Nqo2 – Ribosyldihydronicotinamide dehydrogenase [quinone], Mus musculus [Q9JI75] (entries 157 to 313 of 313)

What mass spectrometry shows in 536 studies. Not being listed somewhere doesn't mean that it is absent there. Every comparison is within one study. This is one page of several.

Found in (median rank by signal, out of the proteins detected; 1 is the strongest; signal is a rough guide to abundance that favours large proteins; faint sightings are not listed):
  kidney tubules: #2900 of 6100 (2 studies, 2800 to 3000)
  spinal cord neural stem cells: #2700 of 5400 (1 study)
  brain: #2900 of 6000 (25 studies, middle half 2300 to 3400)
  leukemia stem cells: #3000 of 6100 (2 studies, 2100 to 3800)
  hypothalamus: #3000 of 6300 (5 studies, 1300 to 3800)
  pancreatic cancer cells: #3200 of 7100 (1 study)
  C2C12 myotubes: #2800 of 5400 (2 studies, 1800 to 3800)
  B16 cells: #2900 of 5600 (1 study)
  embryonic fibroblasts: #3200 of 6800 (14 studies, middle half 2500 to 3700)
  spleen T cells: #2200 of 3300 (1 study)
  round spermatids: #2800 of 5200 (1 study)
  tenocytes: #3100 of 6200 (1 study)
  morula: #2200 of 3300 (1 study)
  cortico-hippocampal neurons: #2400 of 3800 (1 study)
  iKras PDAC cells: #2800 of 5100 (1 study)
  cecum: #2600 of 4200 (1 study)
  spermatogonia: #3500 of 7300 (1 study)
  ML-1 cells: #3500 of 7000 (1 study)
  NIH-3T3 cells: #2800 of 4600 (6 studies, 1900 to 4000)
  T cells: #3300 of 6100 (3 studies, 2600 to 4200)
  B cells: #3300 of 6000 (1 study)
  intestinal crypts: #2700 of 4100 (1 study)
  embryonic stem cells: #3200 of 5700 (15 studies, middle half 2700 to 3300)
  marginal zone B cells: #3000 of 4900 (1 study)
  splenic marginal zone B cells: #3000 of 4900 (1 study)
  CD4+ T cells: #3500 of 6600 (6 studies, 1400 to 4200)
  pancreatic epithelial cells: #3200 of 5400 (1 study)
  stomach: #3800 of 7700 (3 studies, 2300 to 4200)
  preCFU-E bone marrow progenitors: #2900 of 4400 (1 study)
  hippocampus: #3400 of 5900 (18 studies, middle half 2400 to 3700)
  MIN6 cells: #4000 of 8300 (1 study)
  cytotoxic T cells: #3600 of 6700 (4 studies, 2400 to 4300)
  striatum: #3800 of 7200 (4 studies, 2100 to 4900)
  cardiac outflow tract: #3600 of 6200 (1 study)
  spinal cord macrophages: #4100 of 8400 (1 study)
  nucleus accumbens: #3400 of 5400 (1 study)
  bEnd.3 cells: #3500 of 5300 (2 studies, 3100 to 3800)
  retinal progenitor cells: #3300 of 4700 (1 study)
  prefrontal cortex: #3800 of 6300 (2 studies, 3600 to 4000)
  spinal cord stem cell cultures: #3300 of 4900 (1 study)
  J774A.1 cells: #3700 of 5900 (1 study)
  gastruloids: #3500 of 5000 (1 study)
  colon epithelial cells: #4100 of 6800 (3 studies, 2600 to 4200)
  NSC-34 cells: #4000 of 6300 (1 study)
  mIMCD3 cells: #3700 of 5500 (1 study)
  LM3 cells: #3900 of 5800 (1 study)
  spleen B cells: #3900 of 5900 (2 studies, 3600 to 4300)
  primary myoblasts: #4100 of 6000 (1 study)
  embryo head: #4600 of 7400 (1 study)
  CD8+ T cells: #4600 of 7100 (5 studies, 3100 to 4900)
  B16-F10 cells: #4800 of 7400 (1 study)
  intestinal epithelial cells: #5000 of 7300 (1 study)
  cortical neurons: #5700 of 8600 (1 study)

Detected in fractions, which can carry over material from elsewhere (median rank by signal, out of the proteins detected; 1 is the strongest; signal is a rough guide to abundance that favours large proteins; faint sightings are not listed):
  liver, post-nuclear supernatant: #320 of 3800 (1 study)
  brain microvessels, microvascular fragments: #680 of 9100 (1 study)
  liver, cytoplasm: #600 of 6600 (1 study)
  hepatocytes, culture medium: #280 of 1400 (1 study)
  bone marrow-derived macrophages, culture medium: #310 of 1200 (1 study)
  liver, extracellular vesicles: #350 of 1400 (1 study)
  9091 pancreatic cancer cells, culture medium: #500 of 2700 (1 study)
  primary hepatocytes, culture medium: #520 of 2900 (1 study)
  liver, membranes: #630 of 3500 (1 study)
  bone marrow neutrophils, neutrophil extracellular traps: #840 of 4600 (1 study)
  gonadal white adipocytes, culture medium: #1000 of 6900 (1 study)
  bone marrow, cytoplasm: #1100 of 7300 (1 study)
  gastrocnemius muscle, soluble fraction: #880 of 4300 (1 study)
  C2C12 cells, cytoplasm: #1300 of 6900 (1 study)
  hepatic stellate cells, cytosol: #930 of 3100 (1 study)
  heart, membranes: #1200 of 4900 (1 study)
  hippocampus, cytosol: #1600 of 7800 (1 study)
  mesothelial cells, cytosol: #1200 of 4200 (1 study)
  liver, nuclear extract: #1900 of 6500 (1 study)
  cerebral cortex, cytosol: #2200 of 8200 (1 study)

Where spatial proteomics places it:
  cytoplasm: liver

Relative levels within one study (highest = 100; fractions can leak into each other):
  left ventricle 100, right ventricle 78, right atrium 48, left atrium 46
  liver 100, kidney 38, brain 26
  kidney 100, spleen 57, thymus 32
  skeletal muscle 100, muscle-tendon junction 61, tendon 37
  liver 100, kidney 25, brain 18
  liver 100, skeletal muscle 95, heart 94, kidney 49, down to stomach 12
  dorsal root ganglion 100, dorsal spinal cord 85, sciatic nerve 80, paw skin 21
  fractions of neural stem cells: cytosol 100, whole 48

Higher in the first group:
  MYCi361 vs untreated, both activated, in primary B cells from mouse lymph nodes: 2.3× (n=3)
  Dot1l knockout vs wild type, in mouse CD8 T cells activated and expanded in culture for 8 days: 2.6× (n=4)
  SGC-0946 vs DMSO, in mouse CD8 T cells activated and expanded in culture for 8 days: 1.8× (n=4)
  epiblast-like stem cells (72 h) vs 2iL ground state, in mouse E14Tg2a embryonic stem cells: quantified only in EpiLSC (n=3)
  Elp3 knockout vs control, both DMSO, in mouse EPP2 pancreatic cancer cells with doxycycline-induced Cas9: 1.7× (n=5)
  Ctu1 knockout vs control, both with 50 nM rapamycin, in mouse EPP2 pancreatic cancer cells with doxycycline-induced Cas9: 1.7× (n=5)
  Elp3 knockout vs control, both with 50 nM rapamycin, in mouse EPP2 pancreatic cancer cells with doxycycline-induced Cas9: 1.8× (n=5)
  50 nM rapamycin (40 h) vs DMSO in Ctu1 knockout cells, in mouse EPP2 pancreatic cancer cells with doxycycline-induced Cas9: 1.7× (n=5)
  differentiated enterocyte-like state (Wnt inhibition with IWP-2) vs crypt-like state (Wnt stimulation with CHIR99021), in mini-gut organoids grown from mouse Lgr5+ intestinal stem cells in Matrigel: 5.9× (n=3)
  differentiated (Wnt inhibition, IWP-2) vs crypt-like (Wnt stimulation, CHIR99021), in mini-gut organoids grown in Matrigel from mouse Lgr5+ intestinal stem cells: 6.2× (n=3)
  4-OHT-induced Cdk8 deletion (Cdk8/19 knockout) vs ethanol vehicle, in small intestinal organoids from VillinCreER T2 Cdk8 flox/flox Cdk19 knockout mice: 1.8× (n=3)
  4 weeks vs 1 week of age, in kidney of C57BL/6J mice: 2.2× (n=10)
  NPLC0393 vs no NPLC0393, both with CCl4, in liver of male C57BL/6 mice: 1.7× (n=3)
  4 weeks vs 1 week of age, in liver of C57BL/6J mice: 2.6× (n=10)
  Mettl9 knockout vs wild type, in neural stem cells differentiated in culture from mouse E14 embryonic stem cells: 1.8× (n=3)
  valinomycin with oleic acid vs valinomycin alone, in mouse NIH-3T3 fibroblasts: quantified only in Valinomycin + oleic acid (n=3)
  14-week-old vs 4-week-old females, in sciatic nerve of C57BL/6J mice: 1.8× (n=3)

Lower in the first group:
  LPS + IL-4 stimulation vs naive, in primary B cells from mouse lymph nodes, activated in culture: 2.7× (n=3)
  activated vs naive, in primary B cells from mouse lymph nodes: 4.4× (n=3)
  LPS and IL-4 (24 h) vs naive, in CD19+ B cells sorted from lymph nodes of adult C57BL/6 mice: 2.1× (n=3)
  anti-CD40 (40 h) vs naive, in B cells purified from lymph nodes of adult C57BL/6 mice: 1.5× (n=3)
  anti-CD40 + IL-4 (40 h) vs naive, in B cells purified from lymph nodes of adult C57BL/6 mice: 5.5× (n=3)
  anti-IgM (40 h) vs naive, in B cells purified from lymph nodes of adult C57BL/6 mice: 6.4× (n=3)
  anti-IgM + anti-CD40 (40 h) vs naive, in B cells purified from lymph nodes of adult C57BL/6 mice: 5.3× (n=3); this study has 2 more such comparisons
  CD3/CD28 activation for 24 h vs non-stimulated, empty vector, in primary CD4+ T cells from mice transduced with an empty vector: 2.7× (n=4)
  CD3/CD28 activation for 48 h vs non-stimulated, empty vector, in primary CD4+ T cells from mice transduced with an empty vector: 3.6× (n=4)
  Ant2 knockout vs wild type, in CD8 T cells from spleen of mice: 1.6× (n=5)
  CD3/CD28 stimulation for 48 h vs not stimulated, Foxk1 knockout, in CD8+ T cells from wild-type mice: 2.1× (n=4)
  wild-type C. rodentium-attached cells (6 dpi) vs uninfected, in EpCAM+ colonic epithelial cells sorted from distal colon of C57BL/6 mice: 1.9× (n=3)
  CRM12 C. rodentium-attached cells (6 dpi) vs uninfected, in EpCAM+ colonic epithelial cells sorted from distal colon of C57BL/6 mice: 1.9× (n=3)
  Hpb infection (day 14) vs naive, in mast cell ST2 cKO mice, in duodenum of adult MCPT5Cre x ST2f/f mast cell ST2 conditional knockout mice: 1.6× (n=4)
  CYLD-deficient vs wild-type, day 3 of reprogramming, in mouse embryonic fibroblasts and early iPSC colonies during reprogramming with Yamanaka factors: 1.9× (n=3)
  CYLD-deficient vs wild-type, day 4 of reprogramming, in mouse embryonic fibroblasts and early iPSC colonies during reprogramming with Yamanaka factors: 1.7× (n=3)
  COX10 knockout vs wild type, in gastrocnemius muscle of adult male mice: 2.1× (n=3)
  AAV wild-type Rbm20 vs PBS, in wild-type mice, in hearts of mice: 1.3× (n=4)
  Rbm20-R636Q homozygous (DCM) vs wild type, both given PBS, in hearts of mice: 1.9× (n=4)
  LPS (24 h) vs untreated, in MARCKS knockout cells, in immortalized mouse macrophages with CRISPR MARCKS knockout: 1.6× (n=3)
  wild-type Citrobacter rodentium infection vs uninfected, in intestinal epithelial cells isolated from the colon of mice: 1.8× (n=2)
  Apc/Smad4 intestinal cancer cachexia vs wild-type littermates, females, in liver of C57BL/6N-background mice: 1.7× (n=2)
  Apc/Smad4 intestinal cancer cachexia vs wild-type littermates, males, in liver of C57BL/6N-background mice: 1.6× (n=2)
  SEKI melanoma xenograft cachexia vs tumour-free controls, females, in liver of BALB/c nude mice: 1.7× (n=2)
  SEKI melanoma xenograft cachexia vs tumour-free controls, males, in liver of BALB/c nude mice: 1.3× (n=2)
  CCl4 vs olive oil control, in liver of male C57BL/6 mice: 1.5× (n=3)
  MYC-driven hepatocellular carcinoma (MYC on) vs normal liver (MYC off), in liver of LAP-tTA/tetO-MYC mice: 3.7× (n=9)
  HPRT1 DsiRNA lipid nanoparticles vs no lipid nanoparticles, LDLR knockout, in liver of mice: 1.7× (n=3)
  liver-specific Lonp1 knockout vs wild type, in liver of mice: 1.6× (n=3)
  hepatocyte-specific Atg7 knockout vs control, in cytoplasmic fraction of livers from 3-month-old C57BL/6 mice: 1.8×
  32 °C vs 37 °C, both in 350 mOsm/l medium, in quiescent primary lung fibroblasts from mice, grown to confluence in culture: 1.6× (n=2)
  low arginine vs normal arginine medium, both with DMSO, in mouse MBEC4 brain microvascular endothelial cells: 1.6× (n=3)
  valinomycin vs vehicle, in mouse NIH-3T3 fibroblasts: quantified only in DMSO control (n=3)
  24 h 2D culture of primary hepatocytes vs whole liver, in primary hepatocytes isolated from liver of adult male C57BL/6NTac mice and 2D-cultured vs liver of adult male C57BL/6NTac mice: 3.5× (n=8)
  Maea conditional knockout (Vav1-Cre) vs wild type, in sorted blood reticulocytes of mice: 1.6× (n=2)
  early diplotene vs late pachytene spermatocytes, in sorted male germ cells from mouse testis: quantified only in Late pachytene (n=3)
  high-fat diet vs control diet, in subcutaneous white adipose tissue of adult male C57BL/6 mice: 1.5× (n=6)

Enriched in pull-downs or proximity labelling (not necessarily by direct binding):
  PSD-targeted TurboID vs no TurboID, in streptavidin pull-downs from somatosensory cortex of Tlx3-Cre mice (layer 5 IT neurons): quantified only in Tlx3 PSD (n=2)

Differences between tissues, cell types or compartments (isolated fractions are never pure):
  isolated brain endothelial cells vs full brain tissue, in Mus musculus: 2.1× higher (n=4)
  cerebellum vs frontal cortex, in Mus musculus: 1.7× higher (n=8)
  kidney vs brain, in Mus musculus: 1.4× higher (n=2)
  kidney vs liver, ZT4, in Mus musculus nuclear extract: 5.1× lower (n=3)
  kidney vs liver, ZT7, in Mus musculus nuclear extract: 1.8× lower (n=3)
  kidney vs liver, ZT10, in Mus musculus nuclear extract: 4.4× lower (n=3)
  left atrium vs left ventricle, in heart tissue of mice: 2.1× lower (n=3)
  liver vs brain, in Mus musculus: 3.8× higher (n=2)
  liver vs brain, in Mus musculus: 5.6× higher (n=2)
  lung vs kidney, in Mus musculus: quantified only in kidney (n=3)
  lung vs liver, ZT7, in Mus musculus nuclear extract: 2.1× higher (n=3)
  lung vs liver, ZT10, in Mus musculus nuclear extract: 6.2× lower (n=3)
  mesangial cells vs endothelial cells, in Mus musculus: 1.8× lower (n=5)
  sorted mast cells vs total peritoneal exudate cells, in Mus musculus: 1.7× higher (n=6)
  pDC vs cDC2, in Mus musculus: 2.2× higher (n=4)
  podocytes vs endothelial cells, in Mus musculus: 1.7× lower (n=5)
  preCFU-E vs preMegE, both wild type, in Mus musculus: 1.7× lower (n=3)
  right atrium vs right ventricle, in heart tissue of mice: 1.6× lower (n=3)
  tendon vs central muscle, in soleus muscle of mice, dissected into parts: 2.7× lower (n=4)
  thymus vs spleen, in Mus musculus: 2× lower (n=3)